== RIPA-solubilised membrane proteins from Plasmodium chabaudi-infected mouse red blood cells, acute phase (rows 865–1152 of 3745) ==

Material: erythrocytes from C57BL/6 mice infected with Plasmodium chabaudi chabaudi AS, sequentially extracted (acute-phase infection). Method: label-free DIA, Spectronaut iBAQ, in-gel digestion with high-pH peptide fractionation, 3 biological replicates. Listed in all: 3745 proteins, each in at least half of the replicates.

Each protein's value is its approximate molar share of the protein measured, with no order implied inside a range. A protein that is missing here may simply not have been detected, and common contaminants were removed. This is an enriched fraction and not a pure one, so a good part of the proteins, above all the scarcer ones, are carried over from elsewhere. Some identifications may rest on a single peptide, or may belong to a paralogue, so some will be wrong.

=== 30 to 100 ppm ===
* Acadsb – Short/branched chain specific acyl-CoA dehydrogenase, mitochondrial | known location: mitochondrion
* Acsl4 – Long-chain-fatty-acid--CoA ligase 4 | known location: mitochondrion and peroxisome
* Actr2 – Actin-related protein 2 | known location: cytoplasm and cytoskeleton
* Actr3 – Actin-related protein 3 | known location: cytoplasm and cytoskeleton
* Add3 – Gamma-adducin | known location: cytoplasm and cytoskeleton
* Agpat1 – 1-acyl-sn-glycerol-3-phosphate acyltransferase alpha | known location: endoplasmic reticulum
* Akap5 – A-kinase anchor protein 5 | known location: postsynaptic recycling endosome membrane and cell projection
* Alg2 – Alpha-1,3/1,6-mannosyltransferase ALG2 | known location: endoplasmic reticulum
* Anxa11 – Annexin A11 | known location: cytoplasm and melanosome
* Ap1b1 – AP-1 complex subunit beta-1 | known location: cytoplasmic vesicle and clathrin-coated vesicle membrane
* Arpc2 – Actin-related protein 2/3 complex subunit 2 | known location: cytoplasm and cytoskeleton
* Arpc4 – Actin-related protein 2/3 complex subunit 4 | known location: cytoplasm and cytoskeleton
* Atl1 – Atlastin-1 | known location: endoplasmic reticulum and Golgi
* Atp11c – Phospholipid-transporting ATPase 11C | known location: cell membrane and endoplasmic reticulum
* Atp13a1 – Endoplasmic reticulum transmembrane helix translocase | known location: endoplasmic reticulum
* Atp2c1 – Calcium-transporting ATPase type 2C member 1 | known location: Golgi
* Atp5if1 – ATPase inhibitor, mitochondrial | known location: mitochondrion
* Atp5mg – ATP synthase F(0) complex subunit g, mitochondrial | known location: mitochondrion
* Atp5mk – ATP synthase F(0) complex subunit k, mitochondrial | known location: mitochondrion
* Atp6v1c1 – V-type proton ATPase subunit C 1 | known location: cytoplasmic vesicle and secretory vesicle
* Atp6v1h – V-type proton ATPase subunit H | known location: cytoplasmic vesicle and clathrin-coated vesicle membrane
* Auh – Methylglutaconyl-CoA hydratase, mitochondrial | known location: mitochondrion
* Bax – Apoptosis regulator BAX | known location: mitochondrion and cytoplasm
* Bnip1 – Vesicle transport protein SEC20 | known location: endoplasmic reticulum and mitochondrion
* Bphl – Serine hydrolase BPHL | known location: mitochondrion
* C2cd2 – C2 domain-containing protein 2 | known location: membrane
* Calu – Calumenin | known location: endoplasmic reticulum and Golgi
* Camp – Cathelicidin antimicrobial peptide | known location: secreted and vesicle
* Capza1 – F-actin-capping protein subunit alpha-1 | known location: cytoplasm and cytoskeleton
* Capzb – F-actin-capping protein subunit beta | known location: cytoplasm and cytoskeleton
* Casd1 – N-acetylneuraminate (7)9-O-acetyltransferase | known location: Golgi
* Casp3 – Caspase-3 | known location: cytoplasm
* Cd151 – CD151 antigen | known location: cell membrane
* Cdk5rap3 – CDK5 regulatory subunit-associated protein 3 | known location: endoplasmic reticulum and cytoplasm
* Cers2 – Ceramide synthase 2 | known location: endoplasmic reticulum
* Chchd6 – MICOS complex subunit Mic25 | known location: mitochondrion
* Chmp6 – Charged multivesicular body protein 6 | known location: endomembrane system and endosome membrane
* Cib1 – Calcium and integrin-binding protein 1 | known location: membrane and cell membrane
* Cisd1 – CDGSH iron-sulfur domain-containing protein 1 | known location: mitochondrion
* Clint1 – Clathrin interactor 1 | known location: cytoplasm and perinuclear region
* Clpx – ATP-dependent clpX-like chaperone, mitochondrial | known location: mitochondrion
* Cltc – Clathrin heavy chain 1 | known location: cytoplasmic vesicle membrane and membrane
* Cnih4 – Protein cornichon homolog 4 | known location: membrane and endoplasmic reticulum
* Cnpy2 – Protein canopy homolog 2 | known location: endoplasmic reticulum
* Cox20 – Cytochrome c oxidase assembly protein COX20, mitochondrial | known location: mitochondrion
* Cox5b – Cytochrome c oxidase subunit 5B, mitochondrial | known location: mitochondrion
* Cox6b1 – Cytochrome c oxidase subunit 6B1 | known location: mitochondrion
* Cox6c – Cytochrome c oxidase subunit 6C | known location: mitochondrion
* Cpne1 – Copine-1 | known location: nucleus and cytoplasm
* Crat – Carnitine O-acetyltransferase | known location: endoplasmic reticulum and peroxisome
* Csnk1g2 – Casein kinase I isoform gamma-2 | known location: cytoplasm and cell cortex
* Ctsd – Cathepsin D | known location: lysosome and melanosome
* Cyp51a1 – Lanosterol 14-alpha demethylase | known location: endoplasmic reticulum and microsome membrane
* Dap3 – Small ribosomal subunit protein mS29 | known location: mitochondrion
* Dars2 – Aspartate--tRNA ligase, mitochondrial | known location: mitochondrion
* Dtymk – Thymidylate kinase
* Eef1g – Elongation factor 1-gamma
* Emc1 – ER membrane protein complex subunit 1 | known location: endoplasmic reticulum
* Emc10 – ER membrane protein complex subunit 10 | known location: secreted and endoplasmic reticulum
* Emc3 – ER membrane protein complex subunit 3 | known location: endoplasmic reticulum
* Emc7 – Endoplasmic reticulum membrane protein complex subunit 7 | known location: endoplasmic reticulum
* Ergic3 – Endoplasmic reticulum-Golgi intermediate compartment protein 3 | known location: endoplasmic reticulum and Golgi
* Exog – Nuclease EXOG, mitochondrial | known location: mitochondrion
* F2rl2 – Proteinase-activated receptor 3 | known location: cell membrane
* F2rl3 – Proteinase-activated receptor 4 | known location: cell membrane
* Fahd1 – Oxaloacetate tautomerase FAHD1, mitochondrial | known location: mitochondrion and cytoplasm
* Fam162a – Protein FAM162A | known location: mitochondrion
* Fam177a1 – Protein FAM177A1
* Fam234b – Protein FAM234B | known location: membrane and Golgi
* Fam241a – Uncharacterized protein FAM241A | known location: membrane
* Fam3c – Protein FAM3C | known location: secreted and cytoplasmic vesicle
* Fermt3 – Fermitin family homolog 3 | known location: cell projection and podosome
* Fgfr1op2 – FGFR1 oncogene partner 2 homolog | known location: cytoplasm
* Fkbp8 – Peptidyl-prolyl cis-trans isomerase FKBP8 | known location: mitochondrion
* Flnb – Filamin-B | known location: cytoplasm and cell cortex
* Gde1 – Glycerophosphodiester phosphodiesterase 1 | known location: cell membrane and cytoplasmic vesicle membrane
* Glipr2 – Golgi-associated plant pathogenesis-related protein 1 | known location: Golgi
* Golga7 – Golgin subfamily A member 7 | known location: Golgi
* Gsn – Gelsolin | known location: cytoplasm and cytoskeleton
* Gspt1 – Eukaryotic peptide chain release factor GTP-binding subunit ERF3A
* Gsr – Glutathione reductase, mitochondrial | known location: mitochondrion and cytoplasm
* H1-5 – Histone H1.5 | known location: nucleus and chromosome
* H2-K1 – H-2 class I histocompatibility antigen, K-B alpha chain | known location: membrane
* Hacd3 – Very-long-chain (3R)-3-hydroxyacyl-CoA dehydratase 3 | known location: endoplasmic reticulum
* Higd1a – HIG1 domain family member 1A, mitochondrial | known location: mitochondrion
* Hnrnpab – Heterogeneous nuclear ribonucleoprotein A/B | known location: nucleus and cytoplasm
* Hsd17b8 – (3R)-3-hydroxyacyl-CoA dehydrogenase | known location: mitochondrion
* Htatip2 – Protein HTATIP2 | known location: cytoplasm
* Iap – IgE-binding protein
* Ier3ip1 – Immediate early response 3-interacting protein 1 | known location: endoplasmic reticulum
* Inpp5k – Inositol polyphosphate 5-phosphatase K | known location: endoplasmic reticulum and cytoplasm
* Itm2b – Integral membrane protein 2B | known location: Golgi and cell membrane
* Kalrn – Kalirin | known location: cytoplasm and cytoskeleton
* Kcna3 – Potassium voltage-gated channel subfamily A member 3 | known location: cell membrane
* Kcnj5 – G protein-activated inward rectifier potassium channel 4 | known location: membrane
* Lactb – Serine beta-lactamase-like protein LACTB, mitochondrial | known location: mitochondrion
* Leprot – Leptin receptor gene-related protein | known location: Golgi and endosome membrane
* Lman2l – VIP36-like protein | known location: endoplasmic reticulum and Golgi
* Lnpep – Leucyl-cystinyl aminopeptidase | known location: cell membrane and endomembrane system
* Lrrc8c – Volume-regulated anion channel subunit LRRC8C | known location: cell membrane and endoplasmic reticulum
* Lyz1 – Lysozyme C-1 | known location: secreted
* Marchf3 – E3 ubiquitin-protein ligase MARCHF3 | known location: cytoplasmic vesicle membrane and early endosome membrane
* Marchf8 – E3 ubiquitin-protein ligase MARCHF8 | known location: Golgi and endoplasmic reticulum
* Mccc1 – Methylcrotonoyl-CoA carboxylase subunit alpha, mitochondrial | known location: mitochondrion
* Mccc2 – Methylcrotonoyl-CoA carboxylase beta chain, mitochondrial | known location: mitochondrion
* Mecr – Enoyl-[acyl-carrier-protein] reductase, mitochondrial | known location: mitochondrion
* Mesd – LRP chaperone MESD | known location: endoplasmic reticulum
* Mfn1 – Mitofusin-1 | known location: mitochondrion
* Micos13 – MICOS complex subunit MIC13 | known location: mitochondrion
* Micu1 – Calcium uptake protein 1, mitochondrial | known location: mitochondrion
* Micu2 – Calcium uptake protein 2, mitochondrial | known location: mitochondrion
* Mmut – Methylmalonyl-CoA mutase, mitochondrial | known location: mitochondrion and cytoplasm
* Mob4 – MOB-like protein phocein | known location: cytoplasm and perinuclear region
* Mocs1 – Molybdenum cofactor biosynthesis protein 1
* Mpdu1 – Mannose-P-dolichol utilization defect 1 protein | known location: membrane
* Mrpl1 – Large ribosomal subunit protein uL1m | known location: mitochondrion
* Mrpl10 – Large ribosomal subunit protein uL10m | known location: mitochondrion
* Mrpl12 – Large ribosomal subunit protein bL12m | known location: mitochondrion
* Mrpl16 – Large ribosomal subunit protein uL16m | known location: mitochondrion
* Mrpl17 – Large ribosomal subunit protein bL17m | known location: mitochondrion
* Mrpl19 – Large ribosomal subunit protein bL19m | known location: mitochondrion
* Mrpl2 – Large ribosomal subunit protein uL2m | known location: mitochondrion
* Mrpl21 – Large ribosomal subunit protein bL21m | known location: mitochondrion
* Mrpl22 – Large ribosomal subunit protein uL22m | known location: mitochondrion
* Mrpl28 – Large ribosomal subunit protein bL28m | known location: mitochondrion
* Mrpl38 – Large ribosomal subunit protein mL38 | known location: mitochondrion
* Mrpl40 – Large ribosomal subunit protein mL40 | known location: mitochondrion
* Mrpl43 – Large ribosomal subunit protein mL43 | known location: mitochondrion
* Mrpl44 – Large ribosomal subunit protein mL44 | known location: mitochondrion
* Mrpl49 – Large ribosomal subunit protein mL49 | known location: mitochondrion
* Mrpl58 – Large ribosomal subunit protein mL62 | known location: mitochondrion
* Mrps28 – Small ribosomal subunit protein bS1m | known location: mitochondrion
* Mrps5 – Small ribosomal subunit protein uS5m | known location: mitochondrion
* mt-Co3 – Cytochrome c oxidase subunit 3 | known location: mitochondrion
* mt-Nd3 – NADH-ubiquinone oxidoreductase chain 3 | known location: mitochondrion
* Myh9 – Myosin-9 | known location: cytoplasm and cytoskeleton
* Myo1c – Unconventional myosin-Ic | known location: cytoplasm and nucleus
* Naxd – ATP-dependent (S)-NAD(P)H-hydrate dehydratase | known location: mitochondrion
* Ndufa11 – NADH dehydrogenase [ubiquinone] 1 alpha subcomplex subunit 11 | known location: mitochondrion
* Ndufc2 – NADH dehydrogenase [ubiquinone] 1 subunit C2 | known location: mitochondrion
* Neu3 – Sialidase-3 | known location: cell membrane and membrane
* Nme4 – Nucleoside diphosphate kinase, mitochondrial | known location: mitochondrion
* Nsdhl – Sterol-4-alpha-carboxylate 3-dehydrogenase, decarboxylating | known location: endoplasmic reticulum and lipid droplet
* Nucb1 – Nucleobindin-1 | known location: Golgi and cytoplasm
* Opa3 – Optic atrophy 3 protein homolog | known location: mitochondrion
* Oxa1l – Mitochondrial inner membrane protein OXA1L | known location: mitochondrion
* Pacc1 – Proton-activated chloride channel | known location: cell membrane
* PCHAS_0100900 – Plasmodium exported protein, unknown function from Plasmodium chabaudi
* PCHAS_0102800 – dihydroorotate dehydrogenase, putative from Plasmodium chabaudi
* PCHAS_0203400 – EELM2 domain-containing protein, putative from Plasmodium chabaudi
* PCHAS_0204300 – Niemann-Pick type C1-related protein, putative from Plasmodium chabaudi
* PCHAS_0405800 – cytochrome c oxidase subunit ApiCOX35, putative from Plasmodium chabaudi
* PCHAS_0613500 – N-acetyltransferase, GNAT family, putative from Plasmodium chabaudi
* PCHAS_0620300 – conserved protein, unknown function from Plasmodium chabaudi
* PCHAS_0825100 – polyadenylate-binding protein 2, putative from Plasmodium chabaudi
* PCHAS_0915200 – acyl-CoA-binding protein, putative from Plasmodium chabaudi
* PCHAS_0919600 – golgi protein 2, putative from Plasmodium chabaudi
* PCHAS_1009400 – translocon component PTEX150, putative from Plasmodium chabaudi
* PCHAS_1025600 – ATP synthase-associated protein, putative from Plasmodium chabaudi
* PCHAS_1113100 – ras-related protein Rab-1A, putative from Plasmodium chabaudi
* PCHAS_1145400 – membrane associated histidine-rich protein 1b, putative from Plasmodium chabaudi
* PCHAS_1145600 – erythrocyte membrane associated protein 2, putative from Plasmodium chabaudi
* PCHAS_1212400 – conserved Plasmodium protein, unknown function from Plasmodium chabaudi
* PCHAS_1238600 – DnaJ protein, putative from Plasmodium chabaudi
* PCHAS_1244900 – SNARE protein, putative from Plasmodium chabaudi
* PCHAS_1246700 – Plasmodium exported protein, unknown function from Plasmodium chabaudi
* PCHAS_1308500 – FACT complex subunit SSRP1, putative from Plasmodium chabaudi
* PCHAS_1321400 – aminopeptidase P, putative from Plasmodium chabaudi
* PCHAS_1325000 – chabaupain 1 from Plasmodium chabaudi
* PCHAS_1412200 – M1-family alanyl aminopeptidase, putative from Plasmodium chabaudi
* PCHAS_1440000 – cAMP-dependent protein kinase regulatory subunit, putative from Plasmodium chabaudi
* PCHAS_1445500 – merozoite surface protein 9, putative from Plasmodium chabaudi
* Pcyox1 – Prenylcysteine oxidase 1 | known location: lysosome
* Pdia2 – Protein disulfide-isomerase A2 | known location: endoplasmic reticulum
* Pdk1 – [Pyruvate dehydrogenase (acetyl-transferring)] kinase isozyme 1, mitochondrial | known location: mitochondrion
* Pear1 – Platelet endothelial aggregation receptor 1 | known location: cell membrane and cell projection
* Pecam1 – Platelet endothelial cell adhesion molecule | known location: cell membrane and membrane raft
* Phgdh – D-3-phosphoglycerate dehydrogenase
* Pi4ka – Phosphatidylinositol 4-kinase alpha | known location: cytoplasm and cell membrane
* Piezo1 – Piezo-type mechanosensitive ion channel component 1 | known location: endoplasmic reticulum and cell membrane
* Pigs – GPI-anchor transamidase component PIGS | known location: endoplasmic reticulum
* Plxna4 – Plexin-A4 | known location: cell membrane
* Pnpo – Pyridoxine-5'-phosphate oxidase
* Pofut1 – GDP-fucose protein O-fucosyltransferase 1 | known location: endoplasmic reticulum
* Poldip2 – Polymerase delta-interacting protein 2 | known location: mitochondrion and nucleus
* Pon2 – Serum paraoxonase/arylesterase 2 | known location: membrane
* Ppa2 – Inorganic pyrophosphatase 2, mitochondrial | known location: mitochondrion
* Ppp2cb – Serine/threonine-protein phosphatase 2A catalytic subunit beta isoform | known location: cytoplasm and nucleus
* Ppp2r1a – Serine/threonine-protein phosphatase 2A 65 kDa regulatory subunit A alpha isoform | known location: cytoplasm and nucleus
* Praf2 – PRA1 family protein 2 | known location: endosome membrane
* Prkg1 – cGMP-dependent protein kinase 1 | known location: cytoplasm
* Prnp – Major prion protein | known location: cell membrane and Golgi
* Ptcd3 – Small ribosomal subunit protein mS39 | known location: mitochondrion
* Ptdss2 – Phosphatidylserine synthase 2 | known location: endoplasmic reticulum and membrane
* Ptgr3 – Prostaglandin reductase-3 | known location: peroxisome
* Ptpra – Receptor-type tyrosine-protein phosphatase alpha | known location: cell membrane and cell junction
* Rab29 – Ras-related protein Rab-7L1 | known location: cell membrane and cytoplasm
* Rab43 – Ras-related protein Rab-43 | known location: cytoplasmic vesicle and phagosome
* Rab4b – Ras-related protein Rab-4B | known location: cell membrane and early endosome membrane
* Ralb – Ras-related protein Ral-B | known location: cell membrane and midbody
* Rdh14 – Retinol dehydrogenase 14
* Reep6 – Receptor expression-enhancing protein 6 | known location: endoplasmic reticulum and cytoplasmic vesicle
* Retreg2 – Reticulophagy regulator 2 | known location: endoplasmic reticulum
* Rexo2 – Oligoribonuclease, mitochondrial | known location: mitochondrion and cytoplasm
* Rffl – E3 ubiquitin-protein ligase rififylin | known location: cytoplasm and cytosol
* Rilp – Rab-interacting lysosomal protein | known location: late endosome membrane and lysosome
* Rnf11 – RING finger protein 11 | known location: early endosome and recycling endosome
* Rpl23a – Large ribosomal subunit protein uL23 | known location: cytoplasm and nucleus
* Rpl24 – Large ribosomal subunit protein eL24 | known location: cytoplasm
* Rpl29 – Large ribosomal subunit protein eL29 | known location: cytoplasm
* Rpl30 – Large ribosomal subunit protein eL30 | known location: cytoplasm
* Rplp1 – Large ribosomal subunit protein P1
* Rps15a – Small ribosomal subunit protein uS8 | known location: cytoplasm and nucleus
* Rps17 – Small ribosomal subunit protein eS17 | known location: cytoplasm and nucleus
* Rps19 – Small ribosomal subunit protein eS19 | known location: cytoplasm and nucleus
* Rps2 – Small ribosomal subunit protein uS5 | known location: cytoplasm and nucleus
* Rps20 – Small ribosomal subunit protein uS10 | known location: cytoplasm
* Rps25 – Small ribosomal subunit protein eS25 | known location: cytoplasm
* Rps27 – Small ribosomal subunit protein eS27 | known location: cytoplasm and nucleus
* Rps3a – Small ribosomal subunit protein eS1 | known location: cytoplasm and nucleus
* Rps6 – Small ribosomal subunit protein eS6 | known location: cytoplasm and nucleus
* Rps7 – Small ribosomal subunit protein eS7 | known location: cytoplasm and cytoskeleton
* Rras – Ras-related protein R-Ras | known location: cell membrane
* Rrbp1 – Ribosome-binding protein 1 | known location: endoplasmic reticulum
* Rusf1 – RUS family member 1 | known location: membrane
* Scamp5 – Secretory carrier-associated membrane protein 5 | known location: cell membrane and Golgi
* Scarb2 – Lysosome membrane protein 2 | known location: lysosome
* Scfd2 – Sec1 family domain-containing protein 2
* Sdf2l1 – Stromal cell-derived factor 2-like protein 1 | known location: endoplasmic reticulum
* Sec63 – Translocation protein SEC63 homolog | known location: endoplasmic reticulum
* Serpine2 – Glia-derived nexin | known location: secreted and extracellular space
* Slc25a22 – Mitochondrial glutamate carrier 1 | known location: mitochondrion
* Slc25a25 – Mitochondrial adenyl nucleotide antiporter SLC25A25 | known location: mitochondrion
* Slc25a39 – Mitochondrial glutathione transporter SLC25A39 | known location: mitochondrion
* Slc25a42 – Mitochondrial coenzyme A transporter SLC25A42 | known location: mitochondrion
* Slc2a4 – Solute carrier family 2, facilitated glucose transporter member 4 | known location: cell membrane and endomembrane system
* Slc30a1 – Proton-coupled zinc antiporter SLC30A1 | known location: cell membrane and basolateral cell membrane
* Slc44a1 – Choline transporter-like protein 1 | known location: cell membrane and mitochondrion
* Slc9a1 – Sodium/hydrogen exchanger 1 | known location: cell membrane and basolateral cell membrane
* Slmap – Sarcolemmal membrane-associated protein | known location: cell membrane and sarcolemma
* Snca – Alpha-synuclein | known location: cytoplasm and membrane
* Sntb1 – Beta-1-syntrophin | known location: cell membrane and sarcolemma
* Sort1 – Sortilin | known location: Golgi and endosome membrane
* Spg7 – Mitochondrial inner membrane m-AAA protease component paraplegin | known location: mitochondrion
* Sphk1 – Sphingosine kinase 1 | known location: cytoplasm and endosome membrane
* Spryd4 – SPRY domain-containing protein 4
* Sptan1 – Spectrin alpha chain, non-erythrocytic 1 | known location: cytoplasm and cytoskeleton
* Srpra – Signal recognition particle receptor subunit alpha | known location: endoplasmic reticulum
* Ssbp1 – Single-stranded DNA-binding protein, mitochondrial | known location: mitochondrion
* Stat5a – Signal transducer and activator of transcription 5A | known location: cytoplasm and nucleus
* Strn3 – Striatin-3 | known location: cytoplasm and membrane
* Strn4 – Striatin-4 | known location: cytoplasm and membrane
* Stx18 – Syntaxin-18 | known location: endoplasmic reticulum and Golgi
* Stxbp1 – Syntaxin-binding protein 1 | known location: cytoplasm and cytosol
* Supv3l1 – ATP-dependent RNA helicase SUPV3L1, mitochondrial | known location: nucleus and mitochondrion
* Synj2bp – Synaptojanin-2-binding protein | known location: mitochondrion and cytoplasm
* Tamm41 – Phosphatidate cytidylyltransferase, mitochondrial | known location: mitochondrion
* Tap1 – Antigen peptide transporter 1 | known location: endoplasmic reticulum
* Tap2 – Antigen peptide transporter 2 | known location: endoplasmic reticulum
* Tbc1d15 – TBC1 domain family member 15 | known location: cytoplasm
* Tbl2 – Transducin beta-like protein 2
* Timm29 – Mitochondrial import inner membrane translocase subunit Tim29 | known location: mitochondrion
* Tm7sf3 – Transmembrane 7 superfamily member 3 | known location: cell membrane
* Tm9sf4 – Transmembrane 9 superfamily member 4 | known location: membrane and Golgi
* Tmed1 – Transmembrane emp24 domain-containing protein 1 | known location: cell membrane and endoplasmic reticulum
* Tmed3 – Transmembrane emp24 domain-containing protein 3 | known location: endoplasmic reticulum and Golgi
* Tmem19 – Transmembrane protein 19 | known location: membrane
* Tmem50a – Transmembrane protein 50A | known location: membrane
* Tmem63a – Mechanosensitive cation channel TMEM63A | known location: lysosome and early endosome membrane
* Tmod3 – Tropomodulin-3 | known location: cytoplasm and cytoskeleton
* Tollip – Toll-interacting protein | known location: cytoplasm and endosome
* Tpcn1 – Two pore calcium channel protein 1 | known location: lysosome and endosome membrane
* Trabd – TraB domain-containing protein
* Tspo – Translocator protein | known location: mitochondrion and membrane
* Tst – Thiosulfate sulfurtransferase | known location: mitochondrion
* Tuba4a – Tubulin alpha-4A chain | known location: cytoplasm and cytoskeleton
* Txnrd2 – Thioredoxin reductase 2, mitochondrial | known location: mitochondrion
* Ubxn4 – UBX domain-containing protein 4 | known location: endoplasmic reticulum and nucleus
* Ufl1 – E3 UFM1-protein ligase 1 | known location: endoplasmic reticulum and cytoplasm
* Unc13d – Protein unc-13 homolog D | known location: cytoplasm and membrane
* Use1 – Vesicle transport protein USE1 | known location: endoplasmic reticulum
* Vma21 – Vacuolar ATPase assembly integral membrane protein Vma21 | known location: endoplasmic reticulum and cytoplasmic vesicle
* Vti1a – Vesicle transport through interaction with t-SNAREs homolog 1A | known location: Golgi
* Wbp2 – WW domain-binding protein 2 | known location: cytoplasm and nucleus
* Xk – Endoplasmic reticulum membrane adapter protein XK | known location: endoplasmic reticulum
* Yars2 – Tyrosine--tRNA ligase, mitochondrial | known location: mitochondrion
* Yif1b – Protein YIF1B | known location: endoplasmic reticulum and Golgi
* Zw10 – Centromere/kinetochore protein zw10 homolog | known location: cytoplasm and endoplasmic reticulum